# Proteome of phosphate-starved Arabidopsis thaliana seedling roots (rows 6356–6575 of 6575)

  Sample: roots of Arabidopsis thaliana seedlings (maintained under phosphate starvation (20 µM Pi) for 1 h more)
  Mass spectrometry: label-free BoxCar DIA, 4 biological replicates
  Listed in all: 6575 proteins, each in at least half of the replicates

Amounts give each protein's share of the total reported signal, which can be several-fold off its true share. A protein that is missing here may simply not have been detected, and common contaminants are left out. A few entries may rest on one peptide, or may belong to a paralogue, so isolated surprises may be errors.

| gene | protein | amount (ppm) |
| --- | --- | --- |
| FLP2 | Flowering-promoting factor 1-like protein 2 | 1.1 |
| MTERF5 | Transcription termination factor MTERF5, chloroplastic | 1.1 |
| At4g39840 | Cell wall integrity/stress response component-like protein | 1.1 |
| At1g10140 | At1g10140 | 1.1 |
| MTPC4 | Metal tolerance protein C4 | 1.1 |
| At4g26130 | AT4g26130/F20B18_240 | 1 |
| XBAT35 | Putative E3 ubiquitin-protein ligase XBAT35 | 1 |
| IQD14 | Protein IQ-DOMAIN 14 | 1 |
| At5g10090 | Uncharacterized protein At5g10090 | 1 |
| At1g21770 | Acyl-CoA N-acyltransferases (NAT) superfamily protein | 1 |
| QCR6-1 | Cytochrome b-c1 complex subunit 6-1, mitochondrial | 1 |
| KIN7K | Kinesin-like protein KIN-7K, chloroplastic | 1 |
| At5g20140 | (thale cress) hypothetical protein | 1 |
| At5g23110 | Uncharacterized protein At5g23110 | 1 |
| AMC7 | Metacaspase-7 | 1 |
| AT1G70200.1 |  | 1 |
| MOS1 | Protein MODIFIER OF SNC1 1 | 1 |
| At2g24280 | Alpha/beta-Hydrolases superfamily protein | 1 |
| At3g58470 | Protein-lysine N-methyltransferase At3g58470 | 0.99 |
| At1g75620 | Aldehyde oxidase GLOX | 0.98 |
| At5g12400 | PHD-finger and DNA binding domain-containing protein | 0.97 |
| LESV | Protein LIKE EARLY STARVATION, chloroplastic | 0.97 |
| At3g15360 | Thioredoxin M4, chloroplastic | 0.97 |
| CYP71B3 | Cytochrome P450 71B3 | 0.97 |
| VIP4 | Protein LEO1 homolog | 0.96 |
| TBL23 | Protein trichome birefringence-like 23 | 0.95 |
| LPAT4 | Probable 1-acyl-sn-glycerol-3-phosphate acyltransferase 4 | 0.95 |
| ATG18A | Autophagy-related protein 18a | 0.94 |
| At2g45330 | 2'-phosphotransferase | 0.93 |
| HSP70-8 | Heat shock 70 kDa protein 8 | 0.93 |
| DMP3 | Protein DMP3 | 0.93 |
| At1g17220 | Translation initiation factor IF-2, chloroplastic | 0.93 |
| At1g51350 | Uncharacterized protein | 0.91 |
| DHS | Deoxyhypusine synthase | 0.91 |
| At5g58620 | Zinc finger CCCH domain-containing protein 66 | 0.91 |
| BSK8 | Serine/threonine-protein kinase BSK8 | 0.9 |
| At5g18550 | Zinc finger CCCH domain-containing protein 58 | 0.9 |
| At5g05360 | At5g05360 | 0.9 |
| TIC40 | Protein TIC 40, chloroplastic | 0.89 |
| CDC25 | Dual specificity phosphatase Cdc25 | 0.89 |
| LECRK41 | L-type lectin-domain containing receptor kinase IV.1 | 0.89 |
| ALF4 | Aberrant root formation protein 4 | 0.88 |
| At3g06410 | Zinc finger CCCH domain-containing protein 34 | 0.88 |
| At2g37990 | Ribosome biogenesis regulatory protein homolog | 0.87 |
| At4g39820 | Uncharacterized protein At4g39820 | 0.85 |
| XYN2 | Endo-1,4-beta-xylanase 2 | 0.84 |
| 2A6 | 1-aminocyclopropane-1-carboxylate oxidase homolog 5 | 0.84 |
| OVA7 | Serine--tRNA ligase, chloroplastic/mitochondrial | 0.84 |
| bVPE | Vacuolar-processing enzyme beta-isozyme | 0.83 |
| At1g29840 | Alpha/beta-Hydrolases superfamily protein | 0.83 |
| PDLP5 | Plasmodesmata-located protein 5 | 0.83 |
| TPST | Protein-tyrosine sulfotransferase | 0.82 |
| LUP1 | Lupeol synthase 1 | 0.81 |
| At5g66720 | Probable protein phosphatase 2C 80 | 0.81 |
| At3g22120 | Hydrophobic seed protein domain-containing protein | 0.79 |
| At2g25560 | At2g25560/F13B15.22 | 0.79 |
| MCM3 | DNA replication licensing factor MCM3 | 0.77 |
| At2g30660 | Probable 3-hydroxyisobutyryl-CoA hydrolase 3 | 0.77 |
| BPG2 | GTP-binding protein BRASSINAZOLE INSENSITIVE PALE GREEN 2, chloroplastic | 0.77 |
| SCPL6 | Serine carboxypeptidase-like 6 | 0.76 |
| UBC14 | Ubiquitin-conjugating enzyme E2 14 | 0.76 |
| NUCL2 | Nucleolin 2 | 0.75 |
| FTSHI3 | Probable inactive ATP-dependent zinc metalloprotease FTSHI 3, chloroplastic | 0.74 |
| GNAT7 | GCN5-related N-acetyltransferase 7, chloroplastic | 0.74 |
| MEBL | Membrane protein of ER body-like protein | 0.73 |
| PHYC | Phytochrome C | 0.73 |
| TPK5 | Two-pore potassium channel 5 | 0.73 |
| At3g10130 | Heme-binding-like protein At3g10130, chloroplastic | 0.72 |
| RABA1B | Ras-related protein RABA1b | 0.72 |
| At1g06030 | Probable fructokinase-2 | 0.7 |
| At4g15010 | AT4G15010 protein | 0.7 |
| At2g29070 | At2g29070 | 0.7 |
| PIX13 | Probable serine/threonine-protein kinase PIX13 | 0.7 |
| At2g40570 | At2g40570 | 0.7 |
| At5g45950 | GDSL esterase/lipase At5g45950 | 0.69 |
| At3g27930 | Beta-galactosidase | 0.68 |
| At5g22620 | Probable 2-carboxy-D-arabinitol-1-phosphatase | 0.68 |
| At2g23390 | Uncharacterized protein | 0.68 |
| SPPL4 | Signal peptide peptidase-like 4 | 0.68 |
| At2g39360 | Probable receptor-like protein kinase At2g39360 | 0.67 |
| HAG1 | Histone acetyltransferase GCN5 | 0.67 |
| ROD1/At3g15830 | Phosphatidylcholine:diacylglycerol cholinephosphotransferase 1 | 0.66 |
| GRXS12 | Monothiol glutaredoxin-S12, chloroplastic | 0.66 |
| EXL1 | GDSL esterase/lipase EXL1 | 0.66 |
| At2g16790 | Gluconokinase | 0.65 |
| TOM20-4 | Mitochondrial import receptor subunit TOM20-4 | 0.65 |
| EDR1 | Serine/threonine-protein kinase EDR1 | 0.64 |
| At4g09040 | Uncharacterized protein AT4g09040 | 0.64 |
| At3g16200 | DNA-directed RNA polymerase subunit beta | 0.63 |
| RTM1 | Protein RESTRICTED TEV MOVEMENT 1 | 0.63 |
| LOH3 | Ceramide synthase 1 LOH3 | 0.62 |
| RZ1A | Glycine-rich RNA-binding protein RZ1A | 0.6 |
| XRCC4 | DNA repair protein XRCC4 | 0.59 |
| SNL1 | Paired amphipathic helix protein Sin3-like 1 | 0.59 |
| STR4A | Rhodanese-like domain-containing protein 4A, chloroplastic | 0.58 |
| TON1B | Protein TONNEAU 1b | 0.57 |
| ARL2 | ADP-ribosylation factor-like protein 2 | 0.56 |
| FTSH10 | ATP-dependent zinc metalloprotease FTSH 10, mitochondrial | 0.56 |
| AMC3 | Metacaspase-3 | 0.53 |
| AT4G10060.1 |  | 0.53 |
| ARAC8 | Rac-like GTP-binding protein ARAC8 | 0.52 |
| At3g05850 | (thale cress) hypothetical protein | 0.51 |
| IP5P2 | Type I inositol polyphosphate 5-phosphatase 2 | 0.51 |
| At1g14120 | 2-oxoglutarate-dependent dioxygenase DAO | 0.49 |
| UGT72E3 | UDP-glycosyltransferase 72E3 | 0.49 |
| At1g33170 | Probable methyltransferase PMT18 | 0.48 |
| AOX3 | Ubiquinol oxidase 3, mitochondrial | 0.47 |
| PHT1-7 | Probable inorganic phosphate transporter 1-7 | 0.46 |
| At2g02780 | Probable LRR receptor-like serine/threonine-protein kinase At2g02780 | 0.46 |
| At2g25737 | Sulfite exporter TauE/SafE family protein 3 | 0.46 |
| NPF4.6 | Protein NRT1/ PTR FAMILY 4.6 | 0.45 |
| At1g10850 | Receptor-kinase isolog | 0.45 |
| AVT1E | Amino acid transporter AVT1E | 0.44 |
| TYRAAT2 | Arogenate dehydrogenase 2, chloroplastic | 0.44 |
| IPS3 | Probable inositol 3-phosphate synthase isozyme 3 | 0.44 |
| PME53 | Probable pectinesterase 53 | 0.43 |
| At1g47380 | Probable protein phosphatase 2C 12 | 0.43 |
| At1g73090 | Uncharacterized protein At1g73090 | 0.42 |
| NADK2 | NAD kinase 2, chloroplastic | 0.41 |
| At5g58510 | Rab3 GTPase-activating protein catalytic subunit | 0.4 |
| LSH10 | Protein LIGHT-DEPENDENT SHORT HYPOCOTYLS 10 | 0.4 |
| GASA10 | Gibberellin-regulated protein 10 | 0.4 |
| ALB4 | ALBINO3-like protein 1, chloroplastic | 0.39 |
| PTAC10 | Protein PLASTID TRANSCRIPTIONALLY ACTIVE 10 | 0.38 |
| PAI2 | N-(5'-phosphoribosyl)anthranilate isomerase 2, chloroplastic | 0.38 |
| GLYR2 | Glyoxylate/succinic semialdehyde reductase 2, chloroplastic | 0.37 |
| DOT2 | SART-1 family protein DOT2 | 0.37 |
| REC3 | Protein REDUCED CHLOROPLAST COVERAGE 3 | 0.37 |
| At1g69526 | S-adenosyl-L-methionine-dependent methyltransferases superfamily protein | 0.36 |
| At5g59210 | Myosin heavy chain-like protein | 0.36 |
| TET9 | Tetraspanin-9 | 0.36 |
| At1g71080 | (thale cress) hypothetical protein | 0.35 |
| LECRK71 | L-type lectin-domain containing receptor kinase VII.1 | 0.35 |
| REF6 | Lysine-specific demethylase REF6 | 0.35 |
| UGT71B1 | UDP-glycosyltransferase 71B1 | 0.35 |
| At1g69250 | Uncharacterized protein | 0.34 |
| At1g26300 | BSD domain-containing protein | 0.34 |
| At3g01380 | GPI ethanolamine phosphate transferase 1 | 0.33 |
| LARP1B | La-related protein 1B | 0.33 |
| At5g57120 | Srp40 C-terminal domain-containing protein | 0.32 |
| RPL24 | Large ribosomal subunit protein uL24c | 0.31 |
| AT3G13180.1 |  | 0.31 |
| RD29A | Low-temperature-induced 78 kDa protein | 0.31 |
| At3g03940 | Putative casein kinase | 0.31 |
| At1g11820 | Glucan endo-1,3-beta-glucosidase 1 | 0.3 |
| ndhJ | NAD(P)H-quinone oxidoreductase subunit J, chloroplastic | 0.3 |
| AT2G03720.2 |  | 0.3 |
| At2g36480 | Uncharacterized protein At2g36480 | 0.3 |
| HY5 | Transcription factor HY5 | 0.3 |
| UGT86A1 | UDP-glycosyltransferase 86A1 | 0.3 |
| At5g09270 | (thale cress) hypothetical protein | 0.3 |
| GET1 | Protein GET1 | 0.29 |
| PAC | Protein PALE CRESS, chloroplastic | 0.29 |
| At2g18940 | Pentatricopeptide repeat-containing protein At2g18940, chloroplastic | 0.29 |
| STY13 | Serine/threonine-protein kinase STY13 | 0.29 |
| At5g49580 | J domain-containing protein | 0.29 |
| ABCB26 | ABC transporter B family member 26, chloroplastic | 0.27 |
| AT5G05640.1 |  | 0.27 |
| RIBA3 | Monofunctional riboflavin biosynthesis protein RIBA 3, chloroplastic | 0.27 |
| RH30 | DEAD-box ATP-dependent RNA helicase 30 | 0.26 |
| At1g15280 | Uncharacterized protein At1g15280 | 0.25 |
| BG3 | Probable glucan endo-1,3-beta-glucosidase BG3 | 0.25 |
| APRL4 | 5'-adenylylsulfate reductase-like 4 | 0.25 |
| PU1 | Pullulanase 1, chloroplastic | 0.25 |
| BZIP29 | bZIP transcription factor 29 | 0.25 |
| XTH27 | Probable xyloglucan endotransglucosylase/hydrolase protein 27 | 0.24 |
| NOL | Chlorophyll(ide) b reductase NOL, chloroplastic | 0.23 |
| RGGA | RGG repeats nuclear RNA binding protein A | 0.23 |
| NIFU2 | NifU-like protein 2, chloroplastic | 0.22 |
| At1g73200 | SMP-LTD domain-containing protein | 0.22 |
| NEDP1 | NEDD8-specific protease 1 | 0.22 |
| At3g01980 | NAD(P)-binding Rossmann-fold superfamily protein | 0.21 |
| At3g04640 | At3g04640 | 0.21 |
| GSTF12 | Glutathione S-transferase F12 | 0.2 |
| LPAT1 | 1-acyl-sn-glycerol-3-phosphate acyltransferase LPAT1, chloroplastic | 0.2 |
| OBE1 | Protein OBERON 1 | 0.19 |
| RANBP1C | Ran-binding protein 1 homolog c | 0.19 |
| At4g32610 | Copper ion binding protein | 0.19 |
| At1g72090 | Threonylcarbamoyladenosine tRNA methylthiotransferase | 0.18 |
| JAL44 | Jacalin-related lectin 44 | 0.18 |
| CXE1 | Probable carboxylesterase 1 | 0.18 |
| At5g02430 | Transducin/WD40 repeat-like superfamily protein | 0.17 |
| TOM5 | Mitochondrial import receptor subunit TOM5 homolog | 0.16 |
| At5g11380 | 1-deoxy-D-xylulose-5-phosphate synthase | 0.16 |
| AMT2 | Ammonium transporter 2 | 0.16 |
| At1g80030 | AT1G80030 protein | 0.16 |
| AT3G57630.1 |  | 0.14 |
| PAT07 | Probable protein S-acyltransferase 7 | 0.14 |
| ndhO | NAD(P)H-quinone oxidoreductase subunit O, chloroplastic | 0.13 |
| SCPL1 | Serine carboxypeptidase-like 1 | 0.12 |
| NRPA2 | DNA-directed RNA polymerase I subunit 2 | 0.11 |
| At5g57840 | Uncharacterized protein | 0.11 |
| At4g33380 | Apple domain-containing protein | 0.085 |
| At2g46780 | RRM domain-containing protein | 0.084 |
| At5g23590 | (thale cress) hypothetical protein | 0.076 |
| At1g75560 | CCHC-type domain-containing protein | 0.032 |
| OL2 | Oleosin 20.3 kDa | 0.026 |
| JAL5 | Jacalin-related lectin 5 | 0.024 |
| At2g45180 | At2g45180 | 0.0084 |
| APX5 | L-ascorbate peroxidase 5, peroxisomal | 0.0064 |
| SBT1.2 | Subtilisin-like protease SBT1.2 | 0.0039 |
| AT4G16330.2 |  | 0.0028 |
| At3g07565 | Myb-like domain-containing protein | 0.0017 |
| At1g28510 | (thale cress) hypothetical protein | 0.0016 |
| MCTP7 | Multiple C2 domain and transmembrane region protein 7 | 0.0015 |
| RDM16 | Protein RDM16 | 0.0015 |
| CLPX3 | CLP protease regulatory subunit CLPX3, mitochondrial | 0.0015 |
| LCAT4 | Lecithin-cholesterol acyltransferase-like 4 | 0.00092 |
| OBAP2A | Oil body-associated protein 2A | 0.00092 |
| CCaP2 | Cytosolic calcium-binding protein 2 | 0.00089 |
| At1g78520 | Carbohydrate-binding X8 domain superfamily protein | 0.00081 |
| LPA2 | Protein LPA2 | 0.00075 |
| At1g29060/At4g14600 | Bet1-like protein At1g29060 | 0.00069 |
| RD22 | BURP domain protein RD22 | 0.00047 |
| At4g39970 | Haloacid dehalogenase-like hydrolase domain-containing protein At4g39970 | 0.00043 |
| TIP4-1 | Aquaporin TIP4-1 | 0.00027 |
| AMSH1 | AMSH-like ubiquitin thioesterase 1 | 0.0000066 |
| ALG10 | Dol-P-Glc:Glc(2)Man(9)GlcNAc(2)-PP-Dol alpha-1,2-glucosyltransferase | 0.0000055 |
| NRPB9B | DNA-directed RNA polymerases II, IV and V subunit 9B | 0.0000026 |
| At1g30570 | Probable receptor-like protein kinase At1g30570 | 0.0000024 |